**Protein abundance in human iPSC-derived astrocytes from control and VCP-mutant ALS lines (rows 1–244 of 6854)**

Astrocytes were differentiated from induced pluripotent stem cells of healthy donors and of people with amyotrophic lateral sclerosis caused by mutations in VCP, a ubiquitin-dependent segregase involved in protein quality control. Some cultures were treated with siRNA against ERAP2, an endoplasmic reticulum aminopeptidase that trims peptides for MHC class I antigen presentation and is raised in ALS astrocytes. This profile pools all lines and treatments.

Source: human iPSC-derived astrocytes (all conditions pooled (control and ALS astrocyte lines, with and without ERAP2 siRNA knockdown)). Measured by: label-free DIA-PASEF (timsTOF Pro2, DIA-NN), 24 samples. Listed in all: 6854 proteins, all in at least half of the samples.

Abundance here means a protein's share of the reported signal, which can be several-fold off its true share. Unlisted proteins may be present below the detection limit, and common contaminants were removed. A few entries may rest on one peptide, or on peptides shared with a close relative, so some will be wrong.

| rank | gene name | description | amount (ppm) |
| --- | --- | --- | --- |
| 1 | VIM | Vimentin | 23000 |
| 2 | GAPDH | Glyceraldehyde-3-phosphate dehydrogenase | 14000 |
| 3 | H4C16 |  | 11000 |
| 4 | GFAP | Glial fibrillary acidic protein | 8800 |
| 5 | TUBB | Tubulin beta chain | 8200 |
| 6 | HSPA8 | Heat shock cognate 71 kDa protein | 6900 |
| 7 | PPIA | Peptidyl-prolyl cis-trans isomerase A | 6100 |
| 8 | HSPA5 | Endoplasmic reticulum chaperone BiP | 6000 |
| 9 | DPYSL3 | Dihydropyrimidinase-related protein 3 | 6000 |
| 10 | FLNA | Filamin-A | 5800 |
| 11 | CFL1 | Cofilin-1 | 5700 |
| 12 | MIF | Macrophage migration inhibitory factor | 5400 |
| 13 | UCHL1 | Ubiquitin carboxyl-terminal hydrolase isozyme L1 | 5100 |
| 14 | HSPB1 | Heat shock protein beta-1 | 5000 |
| 15 | PKM | Pyruvate kinase PKM | 4700 |
| 16 | MYH9 | Myosin-9 | 4600 |
| 17 | PFN1 | Profilin-1 | 4400 |
| 18 | ANXA2 | Annexin A2 | 4000 |
| 19 | TUBB4A | Tubulin beta-4A chain | 4000 |
| 20 | ENO1 | Alpha-enolase | 3900 |
| 21 | TRAP1 | Heat shock protein 75 kDa, mitochondrial | 3900 |
| 22 | FABP7 | Fatty acid-binding protein, brain | 3800 |
| 23 | PDIA3 | Protein disulfide-isomerase A3 | 3400 |
| 24 | ANXA5 | Annexin A5 | 3400 |
| 25 | TAGLN2 | Transgelin-2 | 3200 |
| 26 | CKB | Creatine kinase B-type | 3100 |
| 27 | CTSD | Cathepsin D | 3000 |
| 28 | TAGLN | Transgelin | 2800 |
| 29 | EEF2 | Elongation factor 2 | 2800 |
| 30 | TUBB2B | Tubulin beta-2B chain | 2800 |
| 31 | TPI1 | Triosephosphate isomerase | 2700 |
| 32 | PRDX1 | Peroxiredoxin-1 | 2700 |
| 33 | PRDX6 | Peroxiredoxin-6 | 2400 |
| 34 | LGALS1 | Galectin-1 | 2400 |
| 35 | TKT | Transketolase | 2400 |
| 36 | RPL6 | Large ribosomal subunit protein eL6 | 2400 |
| 37 | HSP90B1 | Endoplasmin | 2400 |
| 38 | HSP90AB1 | Heat shock protein HSP 90-beta | 2400 |
| 39 | RTN4 | Reticulon-4 | 2300 |
| 40 | ATP5F1B | ATP synthase F(1) complex subunit beta, mitochondrial | 2200 |
| 41 | HNRNPA2B1 | Heterogeneous nuclear ribonucleoproteins A2/B1 | 2200 |
| 42 | TLN1 | Talin-1 | 2200 |
| 43 | TUBB2A | Tubulin beta-2A chain | 2200 |
| 44 | ATP5F1A | ATP synthase F(1) complex subunit alpha, mitochondrial | 2200 |
| 45 | CNN3 | Calponin-3 | 2200 |
| 46 | SERPINH1 | Serpin H1 | 2100 |
| 47 | EEF1G | Elongation factor 1-gamma | 2100 |
| 48 | FLNC | Filamin-C | 2100 |
| 49 | ANXA1 | Annexin A1 | 2100 |
| 50 | PPIB | Peptidyl-prolyl cis-trans isomerase B | 2100 |
| 51 | HSPE1 | 10 kDa heat shock protein, mitochondrial | 2000 |
| 52 | HNRNPU | Heterogeneous nuclear ribonucleoprotein U | 2000 |
| 53 | NES | Nestin | 1900 |
| 54 | YWHAZ | 14-3-3 protein zeta/delta | 1900 |
| 55 | HSPD1 | 60 kDa heat shock protein, mitochondrial | 1900 |
| 56 | CLTC | Clathrin heavy chain 1 | 1800 |
| 57 | CANX | Calnexin | 1800 |
| 58 | WDR1 | WD repeat-containing protein 1 | 1800 |
| 59 | MAP1B | Microtubule-associated protein 1B | 1800 |
| 60 | CSRP1 | Cysteine and glycine-rich protein 1 | 1700 |
| 61 | ACTN1 | Alpha-actinin-1 | 1700 |
| 62 | FTL | Ferritin light chain | 1700 |
| 63 | H1-5 | Histone H1.5 | 1700 |
| 64 | RBP1 | Retinol-binding protein 1 | 1700 |
| 65 | LDHB | L-lactate dehydrogenase B chain | 1700 |
| 66 | VCL | Vinculin | 1700 |
| 67 | ACTN4 | Alpha-actinin-4 | 1700 |
| 68 | TUBB6 | Tubulin beta-6 chain | 1700 |
| 69 | PDIA6 | Protein disulfide-isomerase A6 | 1700 |
| 70 | CNN1 | Calponin-1 | 1600 |
| 71 | CALD1 | Caldesmon | 1600 |
| 72 | RAN | GTP-binding nuclear protein Ran | 1600 |
| 73 | PARK7 | Parkinson disease protein 7 | 1600 |
| 74 | ALDOA | Fructose-bisphosphate aldolase A | 1600 |
| 75 | RPS3A | Small ribosomal subunit protein eS1 | 1600 |
| 76 | CALU | Calumenin | 1600 |
| 77 | RPL23A | Large ribosomal subunit protein uL23 | 1600 |
| 78 | MDH1 | Malate dehydrogenase, cytoplasmic | 1600 |
| 79 | HNRNPC | Heterogeneous nuclear ribonucleoproteins C1/C2 | 1600 |
| 80 | PDLIM1 | PDZ and LIM domain protein 1 | 1600 |
| 81 | DPYSL2 | Dihydropyrimidinase-related protein 2 | 1500 |
| 82 | DDOST | Dolichyl-diphosphooligosaccharide--protein glycosyltransferase 48 kDa subunit | 1500 |
| 83 | ANXA6 | Annexin A6 | 1500 |
| 84 | MYL9 | Myosin regulatory light polypeptide 9 | 1500 |
| 85 | SRSF3 | Serine/arginine-rich splicing factor 3 | 1500 |
| 86 | VCP | Transitional endoplasmic reticulum ATPase | 1500 |
| 87 | RPS18 | Small ribosomal subunit protein uS13 | 1500 |
| 88 | GSTP1 | Glutathione S-transferase P | 1500 |
| 89 | SEPTIN2 | Septin-2 | 1400 |
| 90 | HNRNPK | Heterogeneous nuclear ribonucleoprotein K | 1400 |
| 91 | PGK1 | Phosphoglycerate kinase 1 | 1400 |
| 92 | TUBB4B | Tubulin beta-4B chain | 1400 |
| 93 | UTS2 | Urotensin-2 | 1400 |
| 94 | MACROH2A1 | Core histone macro-H2A.1 | 1400 |
| 95 | YKT6 | Synaptobrevin homolog YKT6 | 1400 |
| 96 | RPS3 | Small ribosomal subunit protein uS3 | 1400 |
| 97 | PKLR | Pyruvate kinase PKLR | 1400 |
| 98 | CCT8 | T-complex protein 1 subunit theta | 1400 |
| 99 | P4HB | Protein disulfide-isomerase | 1400 |
| 100 | RPS25 | Small ribosomal subunit protein eS25 | 1400 |
| 101 | PCBP2 | Poly(rC)-binding protein 2 | 1400 |
| 102 | HNRNPM | Heterogeneous nuclear ribonucleoprotein M | 1400 |
| 103 | RPSA | Small ribosomal subunit protein uS2 | 1300 |
| 104 | HSPA9 | Stress-70 protein, mitochondrial | 1300 |
| 105 | RPL14 | Large ribosomal subunit protein eL14 | 1300 |
| 106 | VAT1 | Synaptic vesicle membrane protein VAT-1 homolog | 1300 |
| 107 | RPL35A | Large ribosomal subunit protein eL33 | 1300 |
| 108 | MDH2 | Malate dehydrogenase, mitochondrial | 1300 |
| 109 | KATNAL2 | Katanin p60 ATPase-containing subunit A-like 2 | 1300 |
| 110 | EEF1D | Elongation factor 1-delta | 1300 |
| 111 | PAFAH1B2 | Platelet-activating factor acetylhydrolase IB subunit alpha2 | 1300 |
| 112 | RPL27A | Large ribosomal subunit protein uL15 | 1300 |
| 113 | EEA1 | Early endosome antigen 1 | 1300 |
| 114 | NPM1 | Nucleophosmin | 1300 |
| 115 | RPL13 | Large ribosomal subunit protein eL13 | 1300 |
| 116 | BAX | Apoptosis regulator BAX | 1200 |
| 117 | MYL6 | Myosin light polypeptide 6 | 1200 |
| 118 | PHGDH | D-3-phosphoglycerate dehydrogenase | 1200 |
| 119 | RPL4 | Large ribosomal subunit protein uL4 | 1200 |
| 120 | RAB28 | Ras-related protein Rab-28 | 1200 |
| 121 | STMN1 | Stathmin | 1200 |
| 122 | FSCN1 | Fascin | 1200 |
| 123 | PLEC | Plectin | 1200 |
| 124 | NAV1 | Neuron navigator 1 | 1200 |
| 125 | RPL7 | Large ribosomal subunit protein uL30 | 1200 |
| 126 | GDI1 | Rab GDP dissociation inhibitor alpha | 1200 |
| 127 | ARHGDIA | Rho GDP-dissociation inhibitor 1 | 1200 |
| 128 | UGP2 | UTP--glucose-1-phosphate uridylyltransferase | 1200 |
| 129 | RPS9 | Small ribosomal subunit protein uS4 | 1200 |
| 130 | RPL12 | Large ribosomal subunit protein uL11 | 1200 |
| 131 | PALLD | Palladin | 1200 |
| 132 | LMNA | Prelamin-A/C | 1200 |
| 133 | RPS8 | Small ribosomal subunit protein eS8 | 1100 |
| 134 | SEC22B | Vesicle-trafficking protein SEC22b | 1100 |
| 135 | VDAC2 | Non-selective voltage-gated ion channel VDAC2 | 1100 |
| 136 | HSP90AA1 | Heat shock protein HSP 90-alpha | 1100 |
| 137 | RPS4X | Small ribosomal subunit protein eS4, X isoform | 1100 |
| 138 | ITGB6 | Integrin beta-6 | 1100 |
| 139 | PRDX5 | Peroxiredoxin-5, mitochondrial | 1100 |
| 140 | PGD | 6-phosphogluconate dehydrogenase, decarboxylating | 1100 |
| 141 | RPS15A | Small ribosomal subunit protein uS8 | 1100 |
| 142 | FLNB | Filamin-B | 1100 |
| 143 | GANAB | Neutral alpha-glucosidase AB | 1100 |
| 144 | TNC | Tenascin | 1100 |
| 145 | DPYSL5 | Dihydropyrimidinase-related protein 5 | 1100 |
| 146 | AHNAK | Neuroblast differentiation-associated protein AHNAK | 1100 |
| 147 | ZYX | Zyxin | 1100 |
| 148 | ITGB1 | Integrin beta-1 | 1100 |
| 149 | RPL3 | Large ribosomal subunit protein uL3 | 1000 |
| 150 | HYOU1 | Hypoxia up-regulated protein 1 | 1000 |
| 151 | GNAI2 | Guanine nucleotide-binding protein G(i) subunit alpha-2 | 1000 |
| 152 | CALR | Calreticulin | 1000 |
| 153 | RPS16 | Small ribosomal subunit protein uS9 | 1000 |
| 154 | SLC25A3 | Solute carrier family 25 member 3 | 1000 |
| 155 | TUBB3 | Tubulin beta-3 chain | 1000 |
| 156 | PRCP | Lysosomal Pro-X carboxypeptidase | 1000 |
| 157 | MSN | Moesin | 1000 |
| 158 | EZR | Ezrin | 990 |
| 159 | ERP29 | Endoplasmic reticulum resident protein 29 | 970 |
| 160 | SH3BGRL3 | SH3 domain-binding glutamic acid-rich-like protein 3 | 970 |
| 161 | CSRP2 | Cysteine and glycine-rich protein 2 | 970 |
| 162 | PCBP1 | Poly(rC)-binding protein 1 | 960 |
| 163 | CAP1 | Adenylyl cyclase-associated protein 1 | 960 |
| 164 | AHCY | Adenosylhomocysteinase | 960 |
| 165 | FKBP10 | Peptidyl-prolyl cis-trans isomerase FKBP10 | 940 |
| 166 | SURF4 | Surfeit locus protein 4 | 930 |
| 167 | MYH14 | Myosin-14 | 930 |
| 168 | CD44 | CD44 antigen | 920 |
| 169 | RPS28 | Small ribosomal subunit protein eS28 | 910 |
| 170 | XPNPEP3 | Xaa-Pro aminopeptidase 3 | 910 |
| 171 | PLD3 | 5'-3' exonuclease PLD3 | 900 |
| 172 | PGLS | 6-phosphogluconolactonase | 880 |
| 173 | PRKCSH | Glucosidase 2 subunit beta | 870 |
| 174 | RPL24 | Large ribosomal subunit protein eL24 | 870 |
| 175 | PDIA4 | Protein disulfide-isomerase A4 | 870 |
| 176 | SLC3A2 | Amino acid transporter heavy chain SLC3A2 | 870 |
| 177 | SND1 | Staphylococcal nuclease domain-containing protein 1 | 860 |
| 178 | UBA1 | Ubiquitin-like modifier-activating enzyme 1 | 860 |
| 179 | RPS2 | Small ribosomal subunit protein uS5 | 850 |
| 180 | LASP1 | LIM and SH3 domain protein 1 | 850 |
| 181 | RPL18 | Large ribosomal subunit protein eL18 | 850 |
| 182 | NONO | Non-POU domain-containing octamer-binding protein | 850 |
| 183 | TMED10 | Transmembrane emp24 domain-containing protein 10 | 840 |
| 184 | RPL11 | Large ribosomal subunit protein uL5 | 840 |
| 185 | MAP4 | Microtubule-associated protein 4 | 840 |
| 186 | MYH11 | Myosin-11 | 840 |
| 187 | FN1 | Fibronectin | 830 |
| 188 | DSTN | Destrin | 830 |
| 189 | ARPC4 | Actin-related protein 2/3 complex subunit 4 | 820 |
| 190 | CLIC1 | Chloride intracellular channel protein 1 | 810 |
| 191 | EEF1B2 | Elongation factor 1-beta | 810 |
| 192 | HNRNPA3 | Heterogeneous nuclear ribonucleoprotein A3 | 810 |
| 193 | TUBGCP6 | Gamma-tubulin complex component 6 | 800 |
| 194 | RPL7A | Large ribosomal subunit protein eL8 | 800 |
| 195 | RAC1 | Ras-related C3 botulinum toxin substrate 1 | 800 |
| 196 | RPS19 | Small ribosomal subunit protein eS19 | 800 |
| 197 | ACTR2 | Actin-related protein 2 | 800 |
| 198 | S100A10 | Protein S100-A10 | 800 |
| 199 | TALDO1 | Transaldolase | 800 |
| 200 | CCT3 | T-complex protein 1 subunit gamma | 790 |
| 201 | RAB15 | Ras-related protein Rab-15 | 790 |
| 202 | PDLIM4 | PDZ and LIM domain protein 4 | 790 |
| 203 | WDPCP | WD repeat-containing and planar cell polarity effector protein fritz homolog | 780 |
| 204 | PGRMC2 | Membrane-associated progesterone receptor component 2 | 780 |
| 205 | CLU | Clusterin | 780 |
| 206 | RPL10A | Large ribosomal subunit protein uL1 | 780 |
| 207 | PRDX3 | Thioredoxin-dependent peroxide reductase, mitochondrial | 770 |
| 208 | ILF3 | Interleukin enhancer-binding factor 3 | 770 |
| 209 | FBXO41 | F-box only protein 41 | 770 |
| 210 | RPL22 | Large ribosomal subunit protein eL22 | 770 |
| 211 | RPL27 | Large ribosomal subunit protein eL27 | 770 |
| 212 | H3-7 | Histone H3-7 | 760 |
| 213 | CKAP4 | Cytoskeleton-associated protein 4 | 760 |
| 214 | CS | Citrate synthase, mitochondrial | 760 |
| 215 | RAB33B | Ras-related protein Rab-33B | 760 |
| 216 | TMED9 | Transmembrane emp24 domain-containing protein 9 | 760 |
| 217 | FASN | Fatty acid synthase | 750 |
| 218 | VDAC1 | Non-selective voltage-gated ion channel VDAC1 | 750 |
| 219 | CTSB | Cathepsin B | 740 |
| 220 | CROCC | Rootletin | 740 |
| 221 | PSAT1 | Phosphoserine aminotransferase | 740 |
| 222 | PHB1 | Prohibitin 1 | 730 |
| 223 | HSP90AA2P | Heat shock protein HSP 90-alpha A2 | 730 |
| 224 | RACK1 | Small ribosomal subunit protein RACK1 | 730 |
| 225 | RDX | Radixin | 730 |
| 226 | RPS7 | Small ribosomal subunit protein eS7 | 730 |
| 227 | HNRNPD | Heterogeneous nuclear ribonucleoprotein D0 | 730 |
| 228 | GSN | Gelsolin | 720 |
| 229 | HADHB | Trifunctional enzyme subunit beta, mitochondrial | 720 |
| 230 | DYNC1H1 | Cytoplasmic dynein 1 heavy chain 1 | 720 |
| 231 | LDHA | L-lactate dehydrogenase A chain | 710 |
| 232 | RAB7A | Ras-related protein Rab-7a | 710 |
| 233 | ACTR3 | Actin-related protein 3 | 710 |
| 234 | YWHAE | 14-3-3 protein epsilon | 700 |
| 235 | PDLIM7 | PDZ and LIM domain protein 7 | 700 |
| 236 | ATP5PO | ATP synthase peripheral stalk subunit OSCP, mitochondrial | 700 |
| 237 | RPL31 | Large ribosomal subunit protein eL31 | 700 |
| 238 | RPS24 | Small ribosomal subunit protein eS24 | 700 |
| 239 | RPS13 | Small ribosomal subunit protein uS15 | 690 |
| 240 | MYH10 | Myosin-10 | 690 |
| 241 | HP1BP3 | Heterochromatin protein 1-binding protein 3 | 690 |
| 242 | SFPQ | Splicing factor, proline- and glutamine-rich | 680 |
| 243 | GDI2 | Rab GDP dissociation inhibitor beta | 680 |
| 244 | PLS3 | Plastin-3 | 680 |

Vimentin tops the list and the intermediate filament protein GFAP is also among the most abundant proteins. The brain fatty acid-binding protein FABP7 and creatine kinase B are also prominent, which fits an astroglial identity. Proteins often associated with neurons or immature neural cells, such as UCHL1 and DPYSL3, are also abundant, as is common in stem cell-derived glia. The ER chaperones BiP (HSPA5), PDIA3 and endoplasmin are well represented alongside glycolytic enzymes and cytoskeletal proteins.